## Dihydrolipoamide acetyltransferase component of pyruvate dehydrogenase complex (PDHX) in Felis catus

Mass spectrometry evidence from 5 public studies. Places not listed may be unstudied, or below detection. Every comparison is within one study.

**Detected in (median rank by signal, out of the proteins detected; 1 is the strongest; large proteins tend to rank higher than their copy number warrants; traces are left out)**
* heart [rank 230 of 530 (1 study)]
* skeletal muscle [rank 620 of 2100 (1 study)]
* oocytes [rank 820 of 3200 (1 study)]
* brain [rank 610 of 1300 (1 study)]
* renal cortex [rank 1100 of 2600 (1 study)]
* renal medulla [rank 1200 of 2400 (1 study)]